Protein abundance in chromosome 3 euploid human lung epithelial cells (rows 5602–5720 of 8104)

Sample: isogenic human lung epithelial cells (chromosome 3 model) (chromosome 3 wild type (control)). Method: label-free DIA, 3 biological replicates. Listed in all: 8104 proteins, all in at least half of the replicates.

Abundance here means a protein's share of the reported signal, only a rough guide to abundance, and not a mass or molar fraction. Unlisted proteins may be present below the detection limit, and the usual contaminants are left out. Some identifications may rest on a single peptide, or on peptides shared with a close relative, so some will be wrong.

gene_name	accession	share (ppm)
KIAA1191	Q96A73	13
COX14	Q96I36	13
SMG5	Q9UPR3	13
KAT2A	Q92830	13
FCHSD1	Q86WN1	13
MASTL	Q96GX5	13
ORMDL3	Q8N138	13
UQCR11	O14957	13
DUS1L	Q6P1R4	13
MPP7	Q5T2T1	13
HERC5	Q9UII4	13
TSPY26P	Q9H489	13
PARD6B	Q9BYG5	13
FAM168A	Q92567	13
SLC38A7	Q9NVC3	13
SNX30	Q5VWJ9	13
CYREN	Q9BWK5	13
C1orf174	Q8IYL3	13
TRMT61B	Q9BVS5	13
RYBP	Q8N488	13
USP6NL	Q92738	13
ARHGAP5	Q13017	13
RAB11FIP5	Q9BXF6	13
MPZL2	O60487	13
GTF2H5	Q6ZYL4	13
FANCG	O15287	13
RHBDD2	Q6NTF9	13
TRPM4	Q8TD43	13
GALNT3	Q14435	13
CEP192	Q8TEP8	13
LRCH3	Q96II8	13
RANGRF	Q9HD47	13
SP3	Q02447	13
LSM14B	Q9BX40	13
WDR54	Q9H977	13
PIGN	O95427	13
HAUS5	O94927	13
CNNM3	Q8NE01	13
CCDC117	Q8IWD4	13
DNAJC25	Q9H1X3	13
ID1	P41134	13
MAPRE2	Q15555	13
FPGS	Q05932	13
SEPHS2	Q99611	13
CDK13	Q14004	13
OSGEPL1	Q9H4B0	13
PLEKHH3	Q7Z736	13
EML3	Q32P44	13
EAPP	Q56P03	13
DNAH5	Q8TE73	13
TGFBR1	P36897	13
WDR76	Q9H967	13
XPR1	Q9UBH6	13
MAD2L1BP	Q15013	13
AGFG2	O95081	13
WDR91	A4D1P6	13
KLHL7	Q8IXQ5	13
DGUOK	Q16854	13
AFG1L	Q8WV93	13
EDRF1	Q3B7T1	13
CRYAB	P02511	13
MCRS1	Q96EZ8	13
NMT2	O60551	13
LYSMD2	Q8IV50	12
HPSE	Q9Y251	12
KLHDC4	Q8TBB5	12
FIGNL1	Q6PIW4	12
MICU2	Q8IYU8	12
TADA3	O75528	12
CAMKK1	Q8N5S9	12
TCP11L1	Q9NUJ3	12
CCDC90B	Q9GZT6	12
SLC30A5	Q8TAD4	12
LDB1	Q86U70	12
RAP2A	P10114	12
SUDS3	Q9H7L9	12
HAUS1	Q96CS2	12
DSC2	Q02487	12
SAP130	Q9H0E3	12
SLC26A6	Q9BXS9	12
MCL1	Q07820	12
IFT81	Q8WYA0	12
SLC37A4	O43826	12
SPTBN2	O15020	12
CEP350	Q5VT06	12
CDCA2	Q69YH5	12
JUND	P17535	12
LRRC20	Q8TCA0	12
LPCAT4	Q643R3	12
TAF6	P49848	12
LIG4	P49917	12
BOD1L1	Q8NFC6	12
ASB6	Q9NWX5	12
SERINC5	Q86VE9	12
TFAP2C	Q92754	12
ARIH2	O95376	12
UIMC1	Q96RL1	12
GPAM	Q9HCL2	12
RB1CC1	Q8TDY2	12
GMIP	Q9P107	12
GNB4	Q9HAV0	12
PIP4K2B	P78356	12
P2RX4	Q99571	12
CCDC126	Q96EE4	12
DDX59	Q5T1V6	12
GALM	Q96C23	12
ACAD8	Q9UKU7	12
SLC25A40	Q8TBP6	12
RABGAP1L	Q5R372	12
MACO1	Q8N5G2	12
KLHL11	Q9NVR0	12
FARP1	Q9Y4F1	12
SLC66A3	Q8N755	12
B3GLCT	Q6Y288	12
GFM2	Q969S9	12
BNC1	Q01954	12
PPIP5K1	Q6PFW1	12
RFX5	P48382	12
GPC1	P35052	12